== Danio rerio asap2b (Arf-GAP with SH3 domain, ANK repeat and PH domain-containing protein 2b) ==

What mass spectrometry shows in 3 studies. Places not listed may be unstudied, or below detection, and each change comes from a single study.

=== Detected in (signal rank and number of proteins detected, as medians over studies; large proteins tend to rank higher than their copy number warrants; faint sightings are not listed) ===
- larval trunk; no. 2400 of 5700 (1 study)
- PAC2 cells; no. 3300 of 6400 (1 study)
- sperm; no. 2900 of 4700 (1 study)

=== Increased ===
- day 14 (stationary phase) vs day 8 (exponential phase) [zebrafish PAC2 embryonic cell line cultured cells]: 2-fold (n=4)